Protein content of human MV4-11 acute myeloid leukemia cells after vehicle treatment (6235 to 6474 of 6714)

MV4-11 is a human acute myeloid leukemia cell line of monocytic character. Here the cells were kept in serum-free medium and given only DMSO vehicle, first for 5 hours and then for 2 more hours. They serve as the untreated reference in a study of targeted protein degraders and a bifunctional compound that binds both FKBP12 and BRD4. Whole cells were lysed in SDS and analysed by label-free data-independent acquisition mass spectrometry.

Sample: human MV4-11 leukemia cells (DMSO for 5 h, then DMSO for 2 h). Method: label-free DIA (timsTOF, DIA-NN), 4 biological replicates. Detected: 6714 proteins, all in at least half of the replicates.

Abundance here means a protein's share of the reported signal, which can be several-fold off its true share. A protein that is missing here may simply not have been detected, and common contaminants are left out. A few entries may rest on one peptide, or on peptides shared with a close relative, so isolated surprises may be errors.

C16orf74, Uncharacterized protein C16orf74: 6.5 ppm
JMJD1C, Probable JmjC domain-containing histone demethylation protein 2C: 6.4 ppm
PABIR1, PPP2R1A-PPP2R2A-interacting phosphatase regulator 1: 6.4 ppm
GIPC1, PDZ domain-containing protein GIPC1: 6.4 ppm
YAF2, YY1-associated factor 2: 6.4 ppm
FBXO6, F-box only protein 6: 6.4 ppm
ANKRD22, Ankyrin repeat domain-containing protein 22: 6.4 ppm
TMEM231, Transmembrane protein 231: 6.4 ppm
C2orf69, Mitochondrial protein C2orf69: 6.4 ppm
PCTP, Phosphatidylcholine transfer protein: 6.4 ppm
ADCY3, Adenylate cyclase type 3: 6.4 ppm
ATP6V1G2, V-type proton ATPase subunit G 2: 6.4 ppm
CLASRP, CLK4-associating serine/arginine rich protein: 6.4 ppm
JMJD7, Bifunctional peptidase and (3S)-lysyl hydroxylase JMJD7: 6.3 ppm
GEN1, Flap endonuclease GEN homolog 1: 6.3 ppm
MTFR2, Mitochondrial fission regulator 2: 6.3 ppm
IGLL1, Immunoglobulin lambda-like polypeptide 1: 6.3 ppm
EXOC6B, Exocyst complex component 6B: 6.3 ppm
SAMD4B, Protein Smaug homolog 2: 6.3 ppm
PRC1, Protein regulator of cytokinesis 1: 6.2 ppm
OSCAR, Osteoclast-associated immunoglobulin-like receptor: 6.2 ppm
KIFBP, KIF-binding protein: 6.2 ppm
AKAP11, A-kinase anchor protein 11: 6.2 ppm
TCF3, Transcription factor E2-alpha: 6.2 ppm
IFIT3, Interferon-induced protein with tetratricopeptide repeats 3: 6.2 ppm
SMYD4, Protein-lysine N-methyltransferase SMYD4: 6.2 ppm
FAM185A, Protein FAM185A: 6.2 ppm
SPAG1, Sperm-associated antigen 1: 6.1 ppm
RUSF1, RUS family member 1: 6.1 ppm
TNFAIP3, Tumor necrosis factor alpha-induced protein 3: 6.1 ppm
DGKQ, Diacylglycerol kinase theta: 6.1 ppm
GCNT1, Beta-1,3-galactosyl-O-glycosyl-glycoprotein beta-1,6-N-acetylglucosaminyltransferase: 6.1 ppm
FAM76A, Protein FAM76A: 6.1 ppm
NCOA3, Nuclear receptor coactivator 3: 6.1 ppm
MARK3, MAP/microtubule affinity-regulating kinase 3: 6.1 ppm
TBCK, TBC domain-containing protein kinase-like protein: 6.1 ppm
TBC1D14, TBC1 domain family member 14: 6.1 ppm
UBOX5, RING finger protein 37: 6.1 ppm
GMEB1, Glucocorticoid modulatory element-binding protein 1: 6.1 ppm
BAG3, BAG family molecular chaperone regulator 3: 6.1 ppm
CD99L2, CD99 antigen-like protein 2: 6.1 ppm
ADGRA2, Adhesion G protein-coupled receptor A2: 6.1 ppm
ZER1, Protein zer-1 homolog: 6 ppm
ABHD15, Protein ABHD15: 6 ppm
TAF10, Transcription initiation factor TFIID subunit 10: 6 ppm
RAB7B, Ras-related protein Rab-7b: 6 ppm
RCN2, Reticulocalbin-2: 6 ppm
TAF13, Transcription initiation factor TFIID subunit 13: 6 ppm
CENPQ, Centromere protein Q: 6 ppm
MUS81, Structure-specific endonuclease subunit MUS81: 6 ppm
ZNF143, Zinc finger protein 143: 6 ppm
CENPI, Centromere protein I: 6 ppm
FEZ2, Fasciculation and elongation protein zeta-2: 6 ppm
USP22, Ubiquitin carboxyl-terminal hydrolase 22: 5.9 ppm
PNKD, Probable thioesterase PNKD: 5.9 ppm
ALAS1, 5-aminolevulinate synthase, non-specific, mitochondrial: 5.9 ppm
SLC23A2, Solute carrier family 23 member 2: 5.9 ppm
CEP78, Centrosomal protein of 78 kDa: 5.9 ppm
HMGCR, 3-hydroxy-3-methylglutaryl-coenzyme A reductase: 5.9 ppm
PARP16, Protein mono-ADP-ribosyltransferase PARP16: 5.9 ppm
DAPP1, Dual adapter for phosphotyrosine and 3-phosphotyrosine and 3-phosphoinositide: 5.9 ppm
GSTCD, Glutathione S-transferase C-terminal domain-containing protein: 5.9 ppm
SMAP, Small acidic protein: 5.9 ppm
RALBP1, RalA-binding protein 1: 5.9 ppm
HLA-DQA1, HLA class II histocompatibility antigen, DQ alpha 1 chain: 5.9 ppm
TIMP2, Metalloproteinase inhibitor 2: 5.9 ppm
GTPBP2, GTP-binding protein 2: 5.9 ppm
KIF3B, Kinesin-like protein KIF3B: 5.8 ppm
MFSD14A, Hippocampus abundant transcript 1 protein: 5.8 ppm
FAM193A, Protein FAM193A: 5.8 ppm
RNF121, E3 ubiquitin ligase RNF121: 5.8 ppm
TBC1D10A, TBC1 domain family member 10A: 5.8 ppm
GRB10, Growth factor receptor-bound protein 10: 5.8 ppm
ZNF281, Zinc finger protein 281: 5.7 ppm
SUV39H1, Histone-lysine N-methyltransferase SUV39H1: 5.7 ppm
TTYH2, Protein tweety homolog 2: 5.7 ppm
KHDC4, KH homology domain-containing protein 4: 5.7 ppm
RASSF4, Ras association domain-containing protein 4: 5.7 ppm
AGFG2, Arf-GAP domain and FG repeat-containing protein 2: 5.7 ppm
SP110, Sp110 nuclear body protein: 5.7 ppm
CD72, B-cell differentiation antigen CD72: 5.7 ppm
PPCDC, Phosphopantothenoylcysteine decarboxylase: 5.7 ppm
RESF1, Retroelement silencing factor 1: 5.7 ppm
RELCH, RAB11-binding protein RELCH: 5.7 ppm
SH2D3C, SH2 domain-containing protein 3C: 5.7 ppm
SEPTIN3, Neuronal-specific septin-3: 5.7 ppm
PIWIL4, Piwi-like protein 4: 5.7 ppm
TLE4, Transducin-like enhancer protein 4: 5.6 ppm
B3GLCT, Beta-1,3-glucosyltransferase: 5.6 ppm
SNX9, Sorting nexin-9: 5.6 ppm
SZT2, KICSTOR complex protein SZT2: 5.6 ppm
ELF4, ETS-related transcription factor Elf-4: 5.6 ppm
GPATCH4, G patch domain-containing protein 4: 5.6 ppm
ELOA, Elongin-A: 5.6 ppm
NFATC2, Nuclear factor of activated T-cells, cytoplasmic 2: 5.6 ppm
GATAD1, GATA zinc finger domain-containing protein 1: 5.6 ppm
TBC1D7, TBC1 domain family member 7: 5.5 ppm
HEXD, Hexosaminidase D: 5.5 ppm
RNPC3, RNA-binding region-containing protein 3: 5.5 ppm
ADIPOR1, Adiponectin receptor protein 1: 5.5 ppm
UBE2G1, Ubiquitin-conjugating enzyme E2 G1: 5.5 ppm
SEC14L1, SEC14-like protein 1: 5.5 ppm
PIBF1, Progesterone-induced-blocking factor 1: 5.5 ppm
EHHADH, Peroxisomal bifunctional enzyme: 5.5 ppm
UBR3, E3 ubiquitin-protein ligase UBR3: 5.5 ppm
PSMC3IP, Homologous-pairing protein 2 homolog: 5.5 ppm
NABP1, SOSS complex subunit B2: 5.5 ppm
WDR54, WD repeat-containing protein 54: 5.5 ppm
OIP5, Protein Mis18-beta: 5.5 ppm
PHF21A, PHD finger protein 21A: 5.5 ppm
GNPTG, N-acetylglucosamine-1-phosphotransferase subunit gamma: 5.4 ppm
DNMT3A, DNA (cytosine-5)-methyltransferase 3A: 5.4 ppm
LIN52, Protein lin-52 homolog: 5.4 ppm
HCFC2, Host cell factor 2: 5.4 ppm
ADCK5, Uncharacterized aarF domain-containing protein kinase 5: 5.4 ppm
NINJ2, Ninjurin-2: 5.3 ppm
PPFIA3, Liprin-alpha-3: 5.3 ppm
GOLGA4, Golgin subfamily A member 4: 5.3 ppm
NFXL1, NF-X1-type zinc finger protein NFXL1: 5.3 ppm
TRMT61B, tRNA (adenine(58)-N(1))-methyltransferase, mitochondrial: 5.3 ppm
NXT1, NTF2-related export protein 1: 5.3 ppm
WDFY3, WD repeat and FYVE domain-containing protein 3: 5.3 ppm
GPR183, G-protein coupled receptor 183: 5.3 ppm
MRS2, Magnesium transporter MRS2 homolog, mitochondrial: 5.3 ppm
PDE1B, Dual specificity calcium/calmodulin-dependent 3',5'-cyclic nucleotide phosphodiesterase 1B: 5.3 ppm
GPN2, GPN-loop GTPase 2: 5.3 ppm
IFT20, Intraflagellar transport protein 20 homolog: 5.2 ppm
SIK2, Serine/threonine-protein kinase SIK2: 5.2 ppm
ATPAF2, ATP synthase mitochondrial F1 complex assembly factor 2: 5.2 ppm
THBD, Thrombomodulin: 5.2 ppm
ITGA2B, Integrin alpha-IIb: 5.2 ppm
HEATR5A, HEAT repeat-containing protein 5A: 5.2 ppm
ARHGAP44, Rho GTPase-activating protein 44: 5.2 ppm
NAGPA, N-acetylglucosamine-1-phosphodiester alpha-N-acetylglucosaminidase: 5.2 ppm
ABAT, 4-aminobutyrate aminotransferase, mitochondrial: 5.2 ppm
PPTC7, Protein phosphatase PTC7 homolog: 5.2 ppm
CDK5RAP1, Mitochondrial tRNA methylthiotransferase CDK5RAP1: 5.2 ppm
PLEKHG3, Pleckstrin homology domain-containing family G member 3: 5.2 ppm
PHACTR2, Phosphatase and actin regulator 2: 5.2 ppm
MIB2, E3 ubiquitin-protein ligase MIB2: 5.2 ppm
MBNL3, Muscleblind-like protein 3: 5.2 ppm
CEP44, Centrosomal protein of 44 kDa: 5.1 ppm
EDRF1, Erythroid differentiation-related factor 1: 5.1 ppm
OVCA2, Esterase OVCA2: 5.1 ppm
SRGAP3, SLIT-ROBO Rho GTPase-activating protein 3: 5.1 ppm
TTC23L, Tetratricopeptide repeat protein 23-like: 5.1 ppm
RC3H1, Roquin-1: 5.1 ppm
FCSK, L-fucose kinase: 5.1 ppm
TMEM41B, Transmembrane protein 41B: 5.1 ppm
ARL14EP, ARL14 effector protein: 5.1 ppm
PLEKHM2, Pleckstrin homology domain-containing family M member 2: 5.1 ppm
TIPIN, TIMELESS-interacting protein: 5.1 ppm
MNT, Max-binding protein MNT: 5 ppm
UPF3A, Regulator of nonsense transcripts 3A: 5 ppm
SDE2, Splicing regulator SDE2: 5 ppm
CXCR2, C-X-C chemokine receptor type 2: 5 ppm
PIGB, GPI alpha-1,2-mannosyltransferase 3: 5 ppm
WDR35, WD repeat-containing protein 35: 5 ppm
ARHGAP11A, Rho GTPase-activating protein 11A: 5 ppm
SS18L2, SS18-like protein 2: 5 ppm
ARHGEF25, Rho guanine nucleotide exchange factor 25: 5 ppm
MEST, Mesoderm-specific transcript homolog protein: 5 ppm
TSEN15, tRNA-splicing endonuclease subunit Sen15: 5 ppm
CENPE, Centromere-associated protein E: 5 ppm
KCNK10, Potassium channel subfamily K member 10: 5 ppm
SERINC1, Serine incorporator 1: 5 ppm
PYGO2, Pygopus homolog 2: 4.9 ppm
KANSL1, KAT8 regulatory NSL complex subunit 1: 4.9 ppm
EFCAB14, EF-hand calcium-binding domain-containing protein 14: 4.9 ppm
PEDS1, Plasmanylethanolamine desaturase 1: 4.9 ppm
NPDC1, Neural proliferation differentiation and control protein 1: 4.9 ppm
CCDC59, Thyroid transcription factor 1-associated protein 26: 4.9 ppm
RGS12, Regulator of G-protein signaling 12: 4.9 ppm
BRPF1, Peregrin: 4.9 ppm
MAML1, Mastermind-like protein 1: 4.9 ppm
HMSD, Serpin-like protein HMSD: 4.8 ppm
CD84, SLAM family member 5: 4.8 ppm
RASA4, Ras GTPase-activating protein 4: 4.8 ppm
HMGXB4, HMG domain-containing protein 4: 4.8 ppm
PLTP, Phospholipid transfer protein: 4.8 ppm
ATF7, Cyclic AMP-dependent transcription factor ATF-7: 4.8 ppm
HDAC7, Histone deacetylase 7: 4.8 ppm
TECPR1, Tectonin beta-propeller repeat-containing protein 1: 4.8 ppm
ACRBP, Acrosin-binding protein: 4.8 ppm
TMEM242, Transmembrane protein 242: 4.7 ppm
TMEM14DP/TMEM14B, Transmembrane protein 14DP: 4.7 ppm
NFIL3, Nuclear factor interleukin-3-regulated protein: 4.7 ppm
TP53BP2, Apoptosis-stimulating of p53 protein 2: 4.7 ppm
ATG14, Beclin 1-associated autophagy-related key regulator: 4.7 ppm
AKAP7, A-kinase anchor protein 7 isoforms alpha and beta: 4.7 ppm
TCTN3, Tectonic-3: 4.6 ppm
SCLT1, Sodium channel and clathrin linker 1: 4.6 ppm
PPP1R37, Protein phosphatase 1 regulatory subunit 37: 4.6 ppm
MCL1, Induced myeloid leukemia cell differentiation protein Mcl-1: 4.6 ppm
CRYBG3, Very large A-kinase anchor protein: 4.6 ppm
DPH2, 2-(3-amino-3-carboxypropyl)histidine synthase subunit 2: 4.6 ppm
ZDHHC21, Palmitoyltransferase ZDHHC21: 4.6 ppm
ZNF414, Zinc finger protein 414: 4.6 ppm
ZNF274, Neurotrophin receptor-interacting factor homolog: 4.6 ppm
PHAF1, Phagosome assembly factor 1: 4.6 ppm
KLHL26, Kelch-like protein 26: 4.6 ppm
TPRN, Taperin: 4.6 ppm
LARP1B, La-related protein 1B: 4.5 ppm
EAF2, ELL-associated factor 2: 4.5 ppm
CEP63, Centrosomal protein of 63 kDa: 4.5 ppm
EPC2, Enhancer of polycomb homolog 2: 4.5 ppm
SERPINA12, Serpin A12: 4.5 ppm
STK16, Serine/threonine-protein kinase 16: 4.5 ppm
USP1, Ubiquitin carboxyl-terminal hydrolase 1: 4.5 ppm
NUDT6, Nucleoside diphosphate-linked moiety X motif 6: 4.5 ppm
FBXO42, F-box only protein 42: 4.5 ppm
BICRA, BRD4-interacting chromatin-remodeling complex-associated protein: 4.5 ppm
RSPRY1, RING finger and SPRY domain-containing protein 1: 4.5 ppm
GCFC2, Intron Large complex component GCFC2: 4.5 ppm
TMEM260, Protein O-mannosyl-transferase TMEM260: 4.5 ppm
PDE4A, 3',5'-cyclic-AMP phosphodiesterase 4A: 4.5 ppm
SHANK1, SH3 and multiple ankyrin repeat domains protein 1: 4.5 ppm
RIOK3, Serine/threonine-protein kinase RIO3: 4.4 ppm
SSBP2, Single-stranded DNA-binding protein 2: 4.4 ppm
SHPRH, E3 ubiquitin-protein ligase SHPRH: 4.4 ppm
AREL1, Apoptosis-resistant E3 ubiquitin protein ligase 1: 4.4 ppm
MIS18BP1, Mis18-binding protein 1: 4.4 ppm
LIX1L, LIX1-like protein: 4.4 ppm
USP9Y, Ubiquitin carboxyl-terminal hydrolase 9Y: 4.4 ppm
NOMO3/NOMO2, BOS complex subunit NOMO3: 4.4 ppm
SUSD6, Sushi domain-containing protein 6: 4.4 ppm
SOX11, Transcription factor SOX-11: 4.4 ppm
MED13, Mediator of RNA polymerase II transcription subunit 13: 4.4 ppm
PWWP3A, PWWP domain-containing DNA repair factor 3A: 4.4 ppm
COP1, E3 ubiquitin-protein ligase COP1: 4.4 ppm
NRBP2, Nuclear receptor-binding protein 2: 4.3 ppm
ANKRD50, Ankyrin repeat domain-containing protein 50: 4.3 ppm
SMTN, Smoothelin: 4.3 ppm
MIB1, E3 ubiquitin-protein ligase MIB1: 4.3 ppm
NFX1, Transcriptional repressor NF-X1: 4.3 ppm
PMM1, Phosphomannomutase 1: 4.3 ppm
ACOT4, Peroxisomal succinyl-coenzyme A thioesterase: 4.3 ppm
TYSND1, Peroxisomal leader peptide-processing protease: 4.3 ppm
JUN, Transcription factor Jun: 4.3 ppm
ZMYM1, Zinc finger MYM-type protein 1: 4.3 ppm